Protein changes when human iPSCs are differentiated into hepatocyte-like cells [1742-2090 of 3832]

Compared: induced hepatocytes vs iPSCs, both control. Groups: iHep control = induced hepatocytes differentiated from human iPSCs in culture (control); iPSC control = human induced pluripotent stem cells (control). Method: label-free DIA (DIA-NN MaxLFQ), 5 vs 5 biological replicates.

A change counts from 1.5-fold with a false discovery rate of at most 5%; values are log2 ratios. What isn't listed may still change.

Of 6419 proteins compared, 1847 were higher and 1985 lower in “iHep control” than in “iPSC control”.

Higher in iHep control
symbol	log2_ratio	same_direction_in
ERGIC1	+1.5	5/5
AIFM1	+1.5	5/5
PSPH	+1.5	5/5
SMIM20	+1.5	5/5
SLC25A24	+1.5	5/5
SPTBN1	+1.5	5/5
CMBL	+1.5	5/5
MMAA	+1.5	5/5
ITGA3	+1.5	5/5
SHTN1	+1.5	5/5
IARS2	+1.5	5/5
TSPAN14	+1.5	5/5
LPP	+1.5	5/5
SUCLG1	+1.5	5/5
HIBCH	+1.5	5/5
ACSF3	+1.5	5/5
PHYH	+1.5	5/5
ADCY9	+1.5	5/5
SEPTIN9	+1.5	5/5
CARS2	+1.4	5/5
CAP2	+1.4	5/5
TPM4	+1.4	5/5
SRXN1	+1.4	5/5
NHLRC3	+1.4	5/5
PLCD3	+1.4	5/5
PLBD2	+1.4	5/5
BAD	+1.4	5/5
STX7	+1.4	5/5
TECR	+1.4	5/5
RAB4A	+1.4	5/5
PARVA	+1.4	5/5
ACBD5	+1.4	5/5
OCLN	+1.4	5/5
PPT2	+1.4	5/5
HDAC6	+1.4	5/5
SLC16A7	+1.4	5/5
GALM	+1.4	5/5
CADM1	+1.4	5/5
PACS1	+1.4	5/5
GLRX2	+1.4	5/5
GLDC	+1.4	5/5
HS6ST2	+1.4	5/5
ANO6	+1.4	5/5
CAPG	+1.4	5/5
GATD3	+1.4	5/5
AKTIP	+1.4	5/5
COTL1	+1.4	5/5
PCCB	+1.4	5/5
ETHE1	+1.4	5/5
GPR107	+1.4	5/5
FZD5	+1.4	5/5
SDC1	+1.4	5/5
PPIC	+1.4	5/5
CD44	+1.4	5/5
PRDX5	+1.4	5/5
HADHA	+1.4	5/5
PLXND1	+1.4	5/5
GSTA2	+1.4	5/5
AKT1	+1.4	5/5
GBA1	+1.4	5/5
KLC4	+1.4	5/5
RAB11FIP5	+1.4	5/5
ITGAV	+1.4	5/5
F2RL1	+1.4	5/5
ABCD3	+1.4	5/5
FDX1	+1.4	5/5
AP2A2	+1.4	5/5
MDH2	+1.4	5/5
GALNT6	+1.4	5/5
PACSIN2	+1.4	5/5
SAR1A	+1.4	5/5
LRRC57	+1.4	5/5
DEGS1	+1.4	5/5
SLC17A5	+1.4	5/5
CGN	+1.4	5/5
ILK	+1.4	5/5
HS2ST1	+1.4	5/5
PARD6B	+1.4	5/5
DPY19L1	+1.4	5/5
ITPKC	+1.4	2/2
MYO6	+1.4	5/5
DOCK6	+1.4	5/5
IDH3G	+1.4	5/5
PCCA	+1.4	5/5
ABCC10	+1.3	5/5
TMT1B	+1.3	5/5
CCDC50	+1.3	5/5
MBOAT7	+1.3	5/5
BLTP3A	+1.3	5/5
CALU	+1.3	5/5
HNRNPUL2	+1.3	5/5
SEPTIN2	+1.3	5/5
PARP14	+1.3	5/5
PNPLA8	+1.3	5/5
CLIP2	+1.3	5/5
LRP4	+1.3	5/5
RHPN2	+1.3	5/5
RNF13	+1.3	5/5
DLAT	+1.3	5/5
AGPAT1	+1.3	5/5
RAB2A	+1.3	5/5
ADCY6	+1.3	5/5
SNX7	+1.3	5/5
SCYL1	+1.3	5/5
COA6	+1.3	5/5
PDXK	+1.3	5/5
HMOX1	+1.3	5/5
FXR2	+1.3	5/5
PLS3	+1.3	5/5
GALK1	+1.3	5/5
ALAS1	+1.3	5/5
TACC1	+1.3	5/5
SPTBN2	+1.3	5/5
PEX11B	+1.3	5/5
NPC1	+1.3	5/5
STAM2	+1.3	5/5
ARCN1	+1.3	5/5
RAB3D	+1.3	5/5
ACY1	+1.3	5/5
B4GALT4	+1.3	5/5
UACA	+1.3	5/5

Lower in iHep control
gene_name	log2_ratio	same_direction_in
NT5C3A	-1.3	4/4
MAT2B	-1.3	5/5
ENPP1	-1.3	5/5
EP300	-1.3	5/5
ZNF143	-1.3	3/3
AKAP6	-1.3	5/5
VRK2	-1.3	4/4
RANBP1	-1.3	5/5
POLR1B	-1.3	5/5
DNAJC7	-1.3	5/5
PCF11	-1.3	5/5
RPP40	-1.3	5/5
ISYNA1	-1.3	5/5
SIN3A	-1.3	5/5
XPO5	-1.3	5/5
PLCB3	-1.3	5/5
NUDC	-1.3	5/5
PHF6	-1.3	5/5
DAXX	-1.3	5/5
ANKRD40	-1.3	5/5
CCDC137	-1.3	5/5
IMPDH2	-1.3	5/5
SET	-1.3	5/5
EXOSC3	-1.3	5/5
PTPN12	-1.2	5/5
MTR	-1.2	2/2
RUVBL1	-1.2	5/5
CEP170	-1.2	5/5
ANAPC2	-1.2	5/5
ST7	-1.2	5/5
NEURL4	-1.2	3/3
CYB5R2	-1.2	2/2
ARMCX2	-1.2	5/5
RPS23	-1.2	5/5
GTF3C2	-1.2	5/5
RPP38	-1.2	4/4
CENPH	-1.2	2/2
RPS11	-1.2	5/5
ELAC2	-1.2	5/5
ZNF593	-1.2	3/3
H2AZ1/H2AZ2	-1.2	5/5
UCHL1	-1.2	5/5
EEF1E1	-1.2	5/5
PPP1R26	-1.2	4/4
PPIL4	-1.2	5/5
DTD1	-1.2	5/5
NUDCD2	-1.2	2/2
PRMT5	-1.2	5/5
SETDB1	-1.2	5/5
POLR3A	-1.2	5/5
EHMT1	-1.2	5/5
QSOX2	-1.2	5/5
MTPAP	-1.2	5/5
RPS9	-1.2	5/5
MTAP	-1.2	5/5
THOP1	-1.2	5/5
CTDP1	-1.2	5/5
RPS16	-1.2	5/5
PDCD11	-1.2	5/5
PTPN14	-1.2	5/5
NME2	-1.2	5/5
PNO1	-1.2	5/5
ANKLE2	-1.2	5/5
UNC119B	-1.2	5/5
TRIM37	-1.2	5/5
GRB7	-1.2	5/5
HK2	-1.2	5/5
TBCD	-1.2	5/5
GTPBP10	-1.2	5/5
GRAMD1A	-1.2	5/5
PDCL3	-1.2	5/5
ATP6AP2	-1.2	5/5
AASS	-1.2	5/5
NEFM	-1.2	2/2
PPM1B	-1.2	5/5
POLR2I	-1.2	5/5
COIL	-1.2	3/3
NUMA1	-1.2	5/5
BPTF	-1.2	3/3
PSMG1	-1.2	5/5
MORF4L1	-1.2	5/5
TRRAP	-1.2	5/5
RANGAP1	-1.2	5/5
FADS3	-1.2	3/3
MBD3	-1.2	5/5
ERCC2	-1.2	5/5
KMT2B	-1.2	5/5
RBM4	-1.2	5/5
FASN	-1.2	5/5
LSM14A	-1.2	5/5
LMNB1	-1.2	5/5
CDKAL1	-1.2	5/5
GDAP1	-1.2	4/4
TRIM28	-1.2	5/5
GATAD2A	-1.2	5/5
CSNK2A1	-1.2	5/5
WBP4	-1.2	3/3
SYT2	-1.2	3/3
C1D	-1.2	5/5
ADSL	-1.2	5/5
ZFAND6	-1.2	3/3
PRPF18	-1.2	3/3
MTMR12	-1.2	5/5
HSPH1	-1.2	5/5
ARIH2	-1.2	5/5
DHDDS	-1.2	5/5
TFB2M	-1.2	5/5
IPO7	-1.2	5/5
THUMPD3	-1.2	5/5
GNAI1	-1.2	5/5
EIF4E2	-1.2	5/5
UROD	-1.2	5/5
CXADR	-1.2	5/5
CHID1	-1.2	5/5
YTHDF2	-1.2	5/5
STARD3	-1.2	3/3
SETD1A	-1.2	5/5
RAMAC	-1.2	4/4
EIF4A1	-1.2	5/5
EMG1	-1.2	5/5
FHL3	-1.2	5/5

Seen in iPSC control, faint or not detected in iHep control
gene_name	replicates_detected
TADA3	5/5
PRR11	5/5
CNOT8	5/5
UNC13B	4/5
CHML	5/5
ANKRD52	5/5
TLK1	5/5
NEIL2	4/5
N4BP1	4/5
FGD6	5/5
LGR4	4/5
CYP2U1	5/5
RAD18	4/5
DCLK1	5/5
RGPD5	5/5
TGS1	5/5
ADAMTS16	5/5
MET	5/5
CHEK2	4/5
ESCO2	5/5
PCNT	5/5
DIXDC1	5/5
ASPM	5/5
FAM111B	4/5
EDEM2	4/5
PTOV1	5/5
DPEP3	5/5
METTL8	4/5
PLPPR3	5/5
SMC6	5/5
PHF20	5/5
ZMYM1	5/5
IFT74	5/5
RNF168	5/5
KIF18A	5/5
SS18L2	4/5
TTC21B	4/5
ZSCAN31	5/5
FBXL19	5/5
FRYL	5/5
PRDM15	5/5
ZNF16	5/5
DEPDC1B	5/5
SGO2	5/5
ARHGEF19	4/5
SLC4A11	5/5
DNAAF2	5/5
EEF2K	5/5
JAM3	5/5
ZNF512B	4/5
USP44	5/5
POC1A	4/5
WDR46	4/5
IRS4	4/5
ATAD5	4/5
MBTD1	4/5
USP34	5/5
TC2N	5/5
UGGT2	5/5
SETD5	5/5
CASP8AP2	5/5
YAE1	5/5
USP1	5/5
ZSCAN25	4/5
ZWINT	5/5
IGLON5	5/5
TOPORS	4/5
KAT5	5/5
ZNF66	5/5
UBE2L6	4/5
TAF1B	5/5
MCM10	4/5
MTMR14	4/5
ZIK1	5/5
HAUS3	5/5
AFG2B	5/5
KIF3C	5/5
CARMIL2	5/5
KIF7	4/5
SYN1	5/5
CABIN1	4/5
TRIT1	5/5
PRUNE1	5/5
FERMT1	4/5
KANSL1	4/5
ZBTB46	5/5
KLC3	4/5
TCTN2	4/5
PELI2	4/5
MARCHF7	5/5
SLITRK5	4/5
ANGPTL2	4/5
SACS	5/5
BRIP1	5/5
ZNF114	4/5
SETMAR	5/5
RASSF8	4/5
CEP120	4/5
HCN4	5/5
PGAM2	5/5
SEMA5B	4/5
ZNF616	4/5
SPAST	5/5
RNF169	4/5
ZNF507	5/5
EPHA7	4/5
NETO2	4/5